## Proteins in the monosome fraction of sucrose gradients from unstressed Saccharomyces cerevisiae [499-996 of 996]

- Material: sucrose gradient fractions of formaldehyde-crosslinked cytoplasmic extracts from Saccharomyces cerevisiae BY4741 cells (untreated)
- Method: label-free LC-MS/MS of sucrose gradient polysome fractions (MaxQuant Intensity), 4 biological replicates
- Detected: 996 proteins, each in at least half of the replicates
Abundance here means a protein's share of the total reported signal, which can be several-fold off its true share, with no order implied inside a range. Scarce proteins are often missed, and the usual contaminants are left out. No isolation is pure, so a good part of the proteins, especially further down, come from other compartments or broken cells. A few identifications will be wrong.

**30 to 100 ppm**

| gene | accession | annotated in |
| --- | --- | --- |
| AAH1 | P53909 | cytoplasm and nucleus |
| AAP1 | P37898 |  |
| ACB1 | P31787 |  |
| ADE4 | P04046 |  |
| ADH4 | P10127 | mitochondrion |
| AHA1 | Q12449 | cytoplasm |
| ALB1 | P47019 | cytoplasm and nucleus |
| ALD5 | P40047 | mitochondrion |
| APE1 | P14904 | vacuole |
| APN1 | P22936 | nucleus |
| ARC19 | P33204 | cytoplasm and cytoskeleton |
| ARC35 | P53731 | cytoplasm and cytoskeleton |
| ARC40 | P38328 | cytoplasm and cytoskeleton |
| ARP2 | P32381 | cytoplasm and cytoskeleton |
| ASN1 | P49089 |  |
| BDH1 | P39714 | cytoplasm |
| BRX1 | Q08235 | nucleus and nucleolus |
| CAR1 | P00812 |  |
| CAR2 | P07991 | cytoplasm |
| CCS1 | P40202 | cytoplasm and mitochondrion |
| CDC1 | P40986 | membrane |
| CDC39 | P25655 | cytoplasm and nucleus |
| CHS5 | Q12114 | Golgi |
| COR1 | P07256 | mitochondrion |
| CPA1 | P07258 | cytoplasm |
| CPR3 | P25719 | mitochondrion |
| CPS1 | P27614 | vacuole |
| CSI2 | Q08054 |  |
| DBP3 | P20447 | nucleus and nucleolus |
| DHH1 | P39517 | cytoplasm and p-body |
| DNF1 | P32660 | cell membrane and endosome membrane |
| DST1 | P07273 | nucleus |
| ECM29 | P38737 | cytoplasm and nucleus |
| ECM33 | P38248 | cell membrane and secreted |
| ELP2 | P42935 | cytoplasm and nucleus |
| ELP3 | Q02908 | cytoplasm and nucleus |
| EMI2 | Q04409 | cytoplasm |
| EMP47 | P43555 | Golgi and endoplasmic reticulum |
| ENP1 | P38333 | cytoplasm and nucleus |
| ERV25 | P54837 | endoplasmic reticulum and Golgi |
| ERV29 | P53337 | endoplasmic reticulum |
| ERV46 | P39727 | endoplasmic reticulum and Golgi |
| FAA4 | P47912 | lipid droplet |
| FPR3 | P38911 | nucleus and nucleolus |
| FUM1 | P08417 | mitochondrion and cytoplasm |
| GAS1 | P22146 | cell membrane and secreted |
| GBP2 | P25555 | cytoplasm and nucleus |
| GCN20 | P43535 |  |
| GCV1 | P48015 | mitochondrion |
| GCV2 | P49095 | mitochondrion |
| GCV3 | P39726 | mitochondrion |
| GDH2 | P33327 |  |
| GET3 | Q12154 | cytoplasm and endoplasmic reticulum |
| GFD2 | P25370 |  |
| GLC7 | P32598 | cytoplasm and nucleus |
| GSH2 | Q08220 |  |
| GSP1 | P32835 | nucleus |
| HAM1 | P47119 | cytoplasm and nucleus |
| HCH1 | P53834 | cytoplasm and nucleus |
| HEK2 | P38199 | cytoplasm and p-body |
| HHF1 | P02309 | nucleus and chromosome |
| HIS5 | P07172 |  |
| HMF1 | P40037 | cytoplasm and nucleus |
| HMO1 | Q03973 | nucleus and nucleolus |
| HNT1 | Q04344 |  |
| HOC1 | P47124 | Golgi |
| IKI3 | Q06706 | cytoplasm and nucleus |
| IMD2 | P38697 | cytoplasm |
| KEL3 | Q08979 |  |
| KES1 | P35844 | cytoplasm and Golgi |
| KRE6 | P32486 | Golgi |
| LAP3 | Q01532 | cytoplasm and mitochondrion |
| LSC1 | P53598 | mitochondrion |
| LSM12 | P38828 | cytoplasm and nucleus |
| LSM4 | P40070 | nucleus and cytoplasm |
| LYS9 | P38999 |  |
| MCK1 | P21965 |  |
| MDN1 | Q12019 | nucleus and nucleolus |
| MNN2 | P38069 | Golgi |
| MTD1 | Q02046 | cytoplasm and nucleus |
| MYO2 | P19524 | bud neck and bud tip |
| NAN1 | Q02931 | nucleus and nucleolus |
| NAP1 | P25293 | cytoplasm and nucleus |
| NAT5 | Q08689 | cytoplasm |
| NCP1 | P16603 | endoplasmic reticulum and mitochondrion |
| NHP6A | P11632 | nucleus and chromosome |
| NIF3 | P53081 | mitochondrion |
| NIP7 | Q08962 | cytoplasm and nucleus |
| NOP15 | P53927 | cytoplasm and nucleus |
| NOP2 | P40991 | nucleus and nucleolus |
| NOP58 | Q12499 | nucleus and nucleolus |
| NOP6 | Q07623 | nucleus and nucleolus |
| NOT3 | P06102 | cytoplasm and nucleus |
| NSA1 | P53136 | nucleus and nucleolus |
| NSA2 | P40078 | nucleus and nucleolus |
| NSR1 | P27476 | nucleus and nucleolus |
| PAT1 | P25644 | cytoplasm and nucleus |
| PDX3 | P38075 | mitochondrion |
| PGM1 | P33401 | cytoplasm |
| PGM2 | P37012 | cytoplasm |
| PHO13 | P19881 |  |
| PHO88 | P38264 | endoplasmic reticulum and mitochondrion |
| PNC1 | P53184 | cytoplasm and nucleus |
| PRE1 | P22141 | cytoplasm and nucleus |
| PRE3 | P38624 | cytoplasm and nucleus |
| PRO3 | P32263 |  |
| PRP43 | P53131 | nucleus |
| PRS1 | P32895 | cytoplasm |
| PRS5 | Q12265 | cytoplasm |
| PSP2 | P50109 | cytoplasm and p-body |
| PST2 | Q12335 | secreted |
| PTM1 | P32857 | Golgi and early endosome membrane |
| PUF6 | Q04373 | bud tip and nucleus |
| PUP1 | P25043 | cytoplasm and nucleus |
| PUP2 | P32379 | cytoplasm and nucleus |
| PUP3 | P25451 | cytoplasm and nucleus |
| PUS1 | Q12211 | nucleus |
| PUS7 | Q08647 | nucleus and cytoplasm |
| QCR2 | P07257 | mitochondrion |
| RDI1 | Q12434 | cytoplasm |
| REE1 | P40893 | cytoplasm |
| RET2 | P43621 | cytoplasm and Golgi |
| RIM1 | P32445 | mitochondrion |
| RIX7 | Q07844 | nucleus and nucleolus |
| RKI1 | Q12189 |  |
| RKR1 | Q04781 | nucleus and cytoplasm |
| RLP24 | Q07915 | cytoplasm and nucleus |
| RPB2 | P08518 | nucleus |
| RPB5 | P20434 | nucleus |
| RPB8 | P20436 | nucleus |
| RPF2 | P36160 | nucleus and nucleolus |
| RPL14B | P38754 | cytoplasm |
| RPL26A | P05743 | cytoplasm |
| RPL31A | P0C2H8 | cytoplasm |
| RPL39 | P04650 | cytoplasm |
| RPN12 | P32496 |  |
| RPN7 | Q06103 | nucleus |
| RPN8 | Q08723 |  |
| RPN9 | Q04062 |  |
| RPT3 | P33298 | cytoplasm and nucleus |
| RRP12 | Q12754 | cytoplasm and nucleus |
| SDA1 | P53313 | nucleus and nucleolus |
| SEC13 | Q04491 | cytoplasmic vesicle and copii-coated vesicle membrane |
| SEC17 | P32602 | membrane |
| SEC4 | P07560 | cytoplasmic vesicle and secretory vesicle membrane |
| SFA1 | P32771 | cytoplasm and mitochondrion |
| SFM1 | Q12314 | cytoplasm |
| SGT2 | Q12118 | cytoplasm |
| SKI8 | Q02793 | cytoplasm and nucleus |
| SOD2 | P00447 | mitochondrion |
| SPT16 | P32558 | nucleus and chromosome |
| SQT1 | P35184 |  |
| STV1 | P37296 | endosome membrane and Golgi |
| SVF1 | Q05515 | Golgi and endoplasmic reticulum |
| SXM1 | Q04175 | cytoplasm and nucleus |
| TMA108 | P40462 | cytoplasm |
| TMA46 | Q12000 | cytoplasm |
| TRM1 | P15565 | mitochondrion and nucleus |
| TRM8 | Q12009 | nucleus |
| TRP2 | P00899 |  |
| TRP3 | P00937 |  |
| TRS31 | Q03337 | Golgi and endoplasmic reticulum |
| TSR1 | Q07381 | cytoplasm and nucleus |
| TUB1 | P09733 | cytoplasm and cytoskeleton |
| TUF1 | P02992 | mitochondrion |
| TVP18 | Q04767 | Golgi |
| TWF1 | P53250 | cytoplasm and cytoskeleton |
| UBP6 | P43593 |  |
| URA6 | P15700 | cytoplasm and nucleus |
| URA8 | P38627 | cytoplasm |
| VIP1 | Q06685 | cytoplasm and cytoskeleton |
| VMA4 | P22203 | vacuole |
| VMA8 | P32610 | vacuole |
| YBL036C | P38197 | cytoplasm and nucleus |
| YIF1 | P53845 | endoplasmic reticulum and Golgi |
| YIP3 | P53633 | Golgi and peroxisome |
| YMR027W | Q04371 |  |
| YPT7 | P32939 | late endosome and vacuole |
| YSA1 | Q01976 |  |
| YTM1 | Q12024 | nucleus and nucleolus |
| ZPR1 | P53303 | cytoplasm and nucleus |

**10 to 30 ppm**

| gene | accession | annotated in |
| --- | --- | --- |
| ABP140 | Q08641 | cytoplasm and cytoskeleton |
| AIM9 | P40053 | mitochondrion |
| ARF2 | P19146 | Golgi |
| ARG5,6 | Q01217 | mitochondrion |
| ARI1 | P53111 | cytoplasm and nucleus |
| ARL1 | P38116 | Golgi |
| ARO3 | P14843 |  |
| ARO7 | P32178 | cytoplasm |
| ASF1 | P32447 | nucleus |
| AUR1 | P36107 | Golgi |
| CAF16 | P43569 | cytoplasm and nucleus |
| CAF20 | P12962 | cytoplasm |
| CAP2 | P13517 | cytoplasm and cytoskeleton |
| CBR1 | P38626 | mitochondrion |
| CCP1 | P00431 | mitochondrion |
| CDC12 | P32468 | membrane and bud neck |
| CKA2 | P19454 |  |
| COY1 | P34237 | Golgi |
| CPR5 | P35176 | endoplasmic reticulum |
| CRN1 | Q06440 |  |
| CSE1 | P33307 | cytoplasm and nucleus |
| CSL4 | P53859 | cytoplasm and nucleus |
| CUE5 | Q08412 | cytoplasm |
| DCS1 | Q06151 | cytoplasm and perinuclear region |
| DOG1/DOG2 | P38774 |  |
| DUT1 | P33317 |  |
| EBP2 | P36049 | nucleus and nucleolus |
| ECM14 | P38836 | vacuole and secreted |
| EHT1 | P38295 |  |
| EMG1 | Q06287 | nucleus and nucleolus |
| EMW1 | P42842 | cytoplasm and nucleus |
| ERV41 | Q04651 | endoplasmic reticulum and Golgi |
| FCY1 | Q12178 | cytoplasm and nucleus |
| FMP41 | P53889 | mitochondrion |
| FOL2 | P51601 |  |
| FPR2 | P32472 | endoplasmic reticulum |
| GCD6 | P32501 | cytoplasm and cytosol |
| GCD7 | P32502 | cytoplasm and cytosol |
| GCS1 | P35197 | cytoplasm and mitochondrion |
| GET4 | Q12125 | cytoplasm |
| GOS1 | P38736 | Golgi |
| GPD2 | P41911 | cytoplasm and mitochondrion |
| GPP2 | P40106 | cytoplasm and nucleus |
| GPX2 | P38143 | cytoplasm and nucleus |
| GRE2 | Q12068 | cytoplasm and nucleus |
| GRX3 | Q03835 |  |
| HEM1 | P09950 | mitochondrion |
| HEM13 | P11353 | cytoplasm |
| HEM2 | P05373 |  |
| HGH1 | P48362 |  |
| HIS3 | P06633 |  |
| HMT1 | P38074 | nucleus |
| HOM3 | P10869 |  |
| HSP10 | P38910 | mitochondrion |
| HSP12 | P22943 |  |
| HSP78 | P33416 | mitochondrion |
| HXT3 | P32466 | membrane |
| HYR1 | P40581 | cytoplasm and mitochondrion |
| IDP3/IDP2 | P53982 |  |
| INP53 | Q12271 | cytoplasm |
| IPI1 | P38803 | nucleus |
| LAP2 | Q10740 | cytoplasm and nucleus |
| LEM3 | P42838 | cell membrane |
| LSM1 | P47017 | nucleus and cytoplasm |
| LSM5 | P40089 | nucleus and nucleolus |
| LSO2 | Q3E772 | nucleus and cytoplasm |
| LSP1 | Q12230 | cytoplasm and cell cortex |
| LYS1 | P38998 | peroxisome |
| LYS2 | P07702 |  |
| LYS4 | P49367 | mitochondrion |
| MDM20 | Q12387 | cytoplasm |
| MET22 | P32179 | cytoplasm and nucleus |
| MET7 | Q08645 | mitochondrion and cytoplasm |
| MEU1 | Q07938 | cytoplasm and nucleus |
| MEX67 | Q99257 | nucleus and cytoplasm |
| MGM101 | P32787 | mitochondrion |
| MKT1 | P40850 | cytoplasm and cytosol |
| MNN1 | P39106 | Golgi |
| MOT1 | P32333 | mitochondrion and nucleus |
| MRN1 | Q08925 | cytoplasm |
| MTR4 | P47047 | nucleus |
| NAM7 | P30771 | cytoplasm |
| NFS1 | P25374 | mitochondrion |
| NIT3 | P49954 |  |
| NMA111 | P53920 | nucleus |
| NOB1 | Q08444 | cytoplasm and nucleus |
| NOC3 | Q07896 | nucleus and nucleolus |
| OXP1 | P28273 | cytoplasm |
| PAN5 | P38787 |  |
| PBP1 | P53297 | cytoplasm and nucleus |
| PBP4 | Q07362 | cytoplasm and nucleus |
| PCM1 | P38628 | cytoplasm and nucleus |
| PEP1 | P32319 | Golgi and prevacuolar compartment membrane |
| PET9 | P18239 | mitochondrion |
| PHO90 | P39535 | membrane |
| PNO1 | Q99216 | cytoplasm and nucleus |
| POB3 | Q04636 | nucleus and chromosome |
| PPH22 | P23595 |  |
| PPN1 | Q04119 | vacuole and cytoplasm |
| PPX1 | P38698 |  |
| PRD1 | P25375 | cytoplasm |
| PRO1 | P32264 | cytoplasm |
| PRP19 | P32523 | nucleus |
| PRS3 | P38689 | cytoplasm |
| PRS4 | P38063 | cytoplasm |
| PSE1 | P32337 | cytoplasm and nucleus |
| PUF3 | Q07807 | mitochondrion and cytoplasm |
| PWP1 | P21304 |  |
| PYC2 | P32327 | cytoplasm |
| QNS1 | P38795 |  |
| QRI1 | P43123 | cytoplasm |
| RAD23 | P32628 | nucleus and cytoplasm |
| RAI1 | P53063 | nucleus |
| RBG2 | P53295 | cytoplasm |
| RCO1 | Q04779 | nucleus |
| RET1 | P22276 | nucleus |
| RFA1 | P22336 | nucleus |
| RFC3 | P38629 | nucleus |
| RIO1 | Q12196 | cytoplasm |
| RIO2 | P40160 | cytoplasm and nucleus |
| RPA43 | P46669 | nucleus and nucleolus |
| RPA49 | Q01080 | nucleus and nucleolus |
| RPC19 | P28000 | nucleus and nucleolus |
| RPC82 | P32349 | cytoplasm and nucleus |
| RPF1 | P38805 | nucleus and nucleolus |
| RPL31B | P0C2H9 | cytoplasm |
| RPL36A | P05745 | cytoplasm |
| RPL37B | P51402 | cytoplasm |
| RPS19B | P07281 | cytoplasm |
| RSP5 | P39940 | cytoplasm and nucleus |
| RTG2 | P32608 |  |
| RVS167 | P39743 | cytoplasm and cytoskeleton |
| SAR1 | P20606 | cytoplasmic vesicle and copii-coated vesicle membrane |
| SCS2 | P40075 | endoplasmic reticulum and nucleus |
| SCS7 | Q03529 | endoplasmic reticulum |
| SCW4 | P53334 | secreted and cell wall |
| SEC28 | P40509 | cytoplasm and Golgi |
| SEC31 | P38968 | cytoplasmic vesicle and copii-coated vesicle membrane |
| SEC7 | P11075 | cytoplasm and Golgi |
| SER2 | P42941 |  |
| SFB3 | P38810 | cytoplasm and Golgi |
| SHP1 | P34223 | nucleus and cytoplasm |
| SLA2 | P33338 | cell membrane and cytoplasm |
| SLF1 | Q12034 |  |
| SLH1 | P53327 | cytoplasm and cytosol |
| SNC2 | P33328 | endomembrane system |
| SNF4 | P12904 | nucleus and cytoplasm |
| SPB1 | P25582 | nucleus and nucleolus |
| SPE1 | P08432 | cytoplasm |
| SPF1 | P39986 | endoplasmic reticulum |
| SPT5 | P27692 | nucleus and mitochondrion |
| SPT6 | P23615 | nucleus and chromosome |
| SRP1 | Q02821 | cytoplasm and perinuclear region |
| SRP68 | P38687 | cytoplasm and nucleus |
| SRV2 | P17555 | cytoplasm and cytoskeleton |
| SSH1 | P38353 | endoplasmic reticulum |
| SST2 | P11972 |  |
| STE4 | P18851 |  |
| STO1 | P34160 | nucleus and cytoplasm |
| TIF4632 | P39936 | cytoplasm |
| TMA16 | Q08687 | nucleus |
| TMA64 | Q04600 |  |
| TOP2 | P06786 | nucleus |
| TPA1 | P40032 | nucleus |
| TPS3 | P38426 | cytoplasm |
| TRM82 | Q03774 | nucleus |
| TRS23 | Q03784 | Golgi and endoplasmic reticulum |
| TRS33 | Q99394 | Golgi and endoplasmic reticulum |
| TUM1 | Q08686 | mitochondrion and cytoplasm |
| TUP1 | P16649 | nucleus |
| UBC4/UBC5 | P15731 |  |
| UGA1 | P17649 | cytoplasm |
| UTP10 | P42945 | nucleus and nucleolus |
| VAC8 | P39968 | vacuole |
| VCX1 | Q99385 | vacuole |
| VPS21 | P36017 | endosome membrane and mitochondrion |
| VPS72 | Q03388 | nucleus |
| YBL055C | P34220 | cytoplasm |
| YCR051W | P25631 |  |
| YCR090C | P25654 |  |
| YDL086W | Q07505 |  |
| YGR210C | P42942 |  |
| YJL055W | P47044 |  |
| YJL068C | P40363 | cytoplasm |
| YKT6 | P36015 | cell membrane |
| YLR419W | Q06698 | cytoplasm |
| YOL057W | Q08225 | cytoplasm |
| YOL098C | Q12496 |  |
| YOP1 | Q12402 | endoplasmic reticulum and Golgi |

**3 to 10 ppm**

| gene name | accession | annotated in |
| --- | --- | --- |
| ACO2 | P39533 | mitochondrion |
| AIM45 | Q12480 | mitochondrion |
| ALT1 | P52893 | mitochondrion |
| AMD1 | P15274 |  |
| ARC18 | Q05933 | cytoplasm and cytoskeleton |
| ARG7 | Q04728 | mitochondrion |
| AVT7 | P40501 | vacuole |
| BAT2 | P47176 | cytoplasm |
| BBC1 | P47068 | cytoplasm and cytoskeleton |
| BCH1 | Q05029 | Golgi |
| BCP1 | Q06338 | cytoplasm and nucleus |
| BCY1 | P07278 | cytoplasm and nucleus |
| BNA1 | P47096 | cytoplasm and nucleus |
| BNA3 | P47039 | cytoplasm and mitochondrion |
| BNA5 | Q05979 | cytoplasm and nucleus |
| BNA7 | Q04066 |  |
| CAB4 | P53332 | cytoplasm and nucleus |
| CDC10 | P25342 | membrane and bud neck |
| CDC37 | P06101 | cytoplasm |
| CIT2 | P08679 | cytoplasm and peroxisome |
| CRP1 | P38845 |  |
| CWH41 | P53008 | endoplasmic reticulum |
| DBP9 | Q06218 | nucleus and nucleolus |
| DOA1 | P36037 | nucleus and cytoplasm |
| DPH5 | P32469 | cytoplasm |
| DTD1 | Q07648 | cytoplasm |
| EDE1 | P34216 | cytoplasm |
| ELO2 | P25358 | endoplasmic reticulum |
| ERG11 | P10614 | endoplasmic reticulum |
| ERG12 | P07277 | cytoplasm and cytosol |
| FOL1 | P53848 | mitochondrion |
| GAD1 | Q04792 |  |
| GCD14 | P46959 | nucleus |
| GCN3 | P14741 | cytoplasm and cytosol |
| GGA2 | P38817 | Golgi |
| GLO3 | P38682 | Golgi |
| GOR1 | P53839 | cytoplasm and nucleus |
| GPH1 | P06738 | cytoplasm and cytosol |
| GRX1 | P25373 | cytoplasm and nucleus |
| GSF2 | Q04697 | endoplasmic reticulum |
| HCA4 | P20448 | nucleus and nucleolus |
| HEM3 | P28789 |  |
| HPM1 | P40481 | cytoplasm and nucleus |
| IKI1 | P38874 | cytoplasm and nucleus |
| IMP3 | P32899 | nucleus and nucleolus |
| IRC24 | P40580 |  |
| KAP104 | P38217 | cytoplasm and nucleus |
| LEC1 | Q06839 | endoplasmic reticulum and lipid droplet |
| LEU9 | Q12166 | mitochondrion |
| LSM2 | P38203 | nucleus and nucleolus |
| LYS20 | P48570 | cytoplasm |
| LYS21 | Q12122 | mitochondrion |
| MDH2 | P22133 | cytoplasm |
| MRP4 | P32902 | mitochondrion |
| MRS6 | P32864 |  |
| MSH4 | P40965 |  |
| MYO5 | Q04439 | cytoplasm and cytoskeleton |
| NAS6 | P50086 |  |
| NHP6B | P11633 | nucleus and chromosome |
| NMT1 | P14743 | cytoplasm |
| NNT1 | Q05874 | cytoplasm |
| NPA3 | P47122 | cytoplasm |
| NTH1 | P32356 | cytoplasm |
| OPI3 | P05375 | endoplasmic reticulum and mitochondrion |
| PHO3 | P24031 |  |
| PMT2 | P31382 | endoplasmic reticulum |
| PNP1 | Q05788 |  |
| POP2 | P39008 | cytoplasm and nucleus |
| PRM15 | Q03262 | cytoplasm and nucleus |
| PTC2 | P39966 | nucleus and cytoplasm |
| PTC3 | P34221 | cytoplasm and nucleus |
| PUF4 | P25339 |  |
| PYC1 | P11154 | cytoplasm |
| RHO1 | P06780 | cell membrane and endosome membrane |
| RNY1 | Q02933 | vacuole and cytoplasm |
| RPN13 | O13563 | cytoplasm and nucleus |
| SDS22 | P36047 | nucleus |
| SDS23 | P53172 | cytoplasm and nucleus |
| SEC61 | P32915 | endoplasmic reticulum |
| SER3 | P40054 |  |
| SFH5 | P47008 | cytoplasm and endoplasmic reticulum |
| SMI1 | P32566 | nucleus |
| SPE2 | P21182 |  |
| TAN1 | P53072 | cytoplasm and nucleus |
| TPD3 | P31383 |  |
| TRM11 | Q12463 | cytoplasm |
| TY1B-OL | Q12273 | cytoplasm and nucleus |
| UBC1 | P21734 |  |
| UTP22 | P53254 | nucleus and nucleolus |
| UTP25 | P40498 | nucleus and nucleolus |
| VPS74 | Q06385 | Golgi |
| YHI9 | P38765 |  |
| YKR018C | P36114 | cytoplasm and nucleus |
| YOR283W | Q12040 | cytoplasm and nucleus |
| YPR127W | Q06494 | cytoplasm and nucleus |
| YPR148C | Q06523 | cytoplasm |
| YPT52 | P36018 | cell membrane and endoplasmic reticulum |

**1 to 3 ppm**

| symbol | accession | annotated in |
| --- | --- | --- |
| AIM29 | P36154 | cytoplasm |
| APM3 | P38153 | Golgi and cytoplasmic vesicle membrane |
| BRE5 | P53741 |  |
| CAB2 | P40506 | cytoplasm and nucleus |
| CDC3 | P32457 | membrane and bud neck |
| CHO2 | P05374 | endoplasmic reticulum |
| ECM32 | P32644 | cytoplasm |
| FET3 | P38993 | cell membrane |
| GSH1 | P32477 |  |
| HOG1 | P32485 | cytoplasm and nucleus |
| HRP1 | Q99383 | cytoplasm and nucleus |
| MCA1 | Q08601 | cytoplasm and nucleus |
| MOT2 | P34909 | cytoplasm and nucleus |
| NAB6 | Q03735 | cytoplasm |
| NPL4 | P33755 | cytoplasm and perinuclear region |
| RPL15B | P54780 | cytoplasm |
| RSC8 | P43609 | nucleus |
| SER33 | P40510 |  |
| SRP72 | P38688 | cytoplasm and endoplasmic reticulum |
| STT3 | P39007 | endoplasmic reticulum |
| TOM1 | Q03280 | nucleus and nucleolus |
| TPM1 | P17536 | cytoplasm and cytoskeleton |
| TRM3 | Q07527 | cytoplasm |
| TRM44 | Q02648 | cytoplasm |
| TSR4 | P25040 | cytoplasm |
| UBP3 | Q01477 |  |
| UTP6 | Q02354 | nucleus and nucleolus |
| UTR4 | P32626 | cytoplasm and nucleus |
| ZEO1 | Q08245 | cell membrane |

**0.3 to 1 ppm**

| gene | accession |
| --- | --- |
| DDR48 | P18899 |
| YFR006W | P43590 |